**Synaptopodin (Synpo) in Rattus norvegicus [Q9Z327]**

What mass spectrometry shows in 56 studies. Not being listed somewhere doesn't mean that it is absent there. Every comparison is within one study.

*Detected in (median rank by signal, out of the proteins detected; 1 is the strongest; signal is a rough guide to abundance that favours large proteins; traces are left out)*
* plantaris muscle: rank 130 of 1100 (1 study)
* visual cortex: rank 240 of 1900 (1 study)
* medial prefrontal cortex: rank 440 of 4500 (1 study)
* glomerulus: rank 630 of 6200 (1 study)
* neocortex: rank 470 of 3300 (1 study)
* heart ventricle: rank 400 of 2100 (1 study)
* atrial cardiomyocytes: rank 630 of 4400 (1 study)
* medial amygdala: rank 740 of 4500 (1 study)
* nucleus accumbens: rank 860 of 5900 (2 studies, 510 to 1200)
* hippocampus: rank 760 of 4400 (9 studies, middle half 560 to 890)
* heart: rank 660 of 3100 (12 studies, middle half 420 to 820)
* muscle: rank 460 of 1400 (1 study)
* heart left ventricle: rank 760 of 3400 (3 studies, 510 to 920)
* cerebral cortex: rank 810 of 3900 (1 study)
* cardiomyocytes: rank 1000 of 4000 (3 studies, 840 to 1200)
* brain: rank 930 of 3300 (5 studies, 330 to 1800)
* lateral septum: rank 1000 of 3800 (1 study)
* skeletal muscle: rank 750 of 1700 (1 study)
* kidney: rank 1400 of 5100 (4 studies, 1100 to 1800)
* frontal cortex: rank 1600 of 5800 (2 studies, 380 to 2900)
* cardiomyocyte-neuron co-culture: rank 1100 of 2500 (1 study)
* bone marrow mesenchymal stromal cells: rank 2000 of 7300 (1 study)
* kidney tubules: rank 1900 of 5900 (1 study)
* lung: rank 2100 of 6400 (2 studies, 1700 to 2500)
* right ventricle: rank 1500 of 3200 (2 studies, 640 to 2400)
* left atrium: rank 2200 of 5600 (1 study)
* spleen: rank 1500 of 2600 (1 study)
* right atrium: rank 2300 of 5700 (1 study)
* left ventricle: rank 2900 of 5400 (1 study)
* neurointermediate lobe of pituitary: rank 4100 of 7800 (1 study)

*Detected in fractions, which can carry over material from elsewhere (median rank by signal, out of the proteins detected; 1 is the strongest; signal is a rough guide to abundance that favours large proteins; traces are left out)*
* frontal cortex, synaptosomes: rank 360 of 6700 (1 study)
* prefrontal cortex, synaptosomes: rank 230 of 1800 (1 study)
* striatum, membranes: rank 440 of 2400 (1 study)
* hippocampus, synaptoneurosomes: rank 870 of 3800 (1 study)
* INS-1E cells, nucleus: rank 2700 of 9300 (1 study)

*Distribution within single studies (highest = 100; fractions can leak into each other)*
* brain 100, heart 74, skeletal muscle 54, kidney 27, down to liver 4
* fractions of INS-1E cells: nucleus 100, whole 9, membranes 6

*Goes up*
* ZSF1 obese HFpEF vs WKY control — liver of rats — 1.6× (n=5)
* 3D spheroid culture vs 2D monolayer culture — primary cells from DMBA-induced mammary tumours of female Wistar rats, expanded in culture — 1.9× (n=5)

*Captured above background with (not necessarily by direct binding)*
* Cypher-BioID2 pull-down vs BioID2 alone — streptavidin pull-downs of biotinylated proteins from neonatal rat ventricular cardiomyocytes expressing BioID2 — 6.7× (n=3)

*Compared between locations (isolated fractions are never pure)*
* defect callus with scaffold vs contralateral bone, diabetic rats, 21 days — femoral bone tissue of rats — 1.4× higher (n=4)
* nucleus vs total lysate — Rattus norvegicus INS-1E cells — 11× higher (n=3)
* kidney vs lung — Rattus norvegicus — 2.4× higher (n=8, technical repeats)
* tubules vs glomeruli, after ex vivo perifusion — Rattus norvegicus — 6.3× lower (n=3)
* left atrium vs left ventricle — heart tissue of rats — 1.8× higher (n=3)
* liver vs brain — Rattus norvegicus — 24× lower (n=8, technical repeats)
* skeletal muscle vs liver, both fresh frozen — Rattus norvegicus — 19× higher (n=4)

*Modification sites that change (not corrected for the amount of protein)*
* S401 phosphorylation (Q9Z327): cyclosporine A (3 days) vs saline vehicle — kidney of Wistar rats — 1.6× higher (n=4)
* S514 phosphorylation (Q9Z327): cyclosporine A (3 days) vs saline vehicle — kidney of Wistar rats — 1.4× higher (n=4)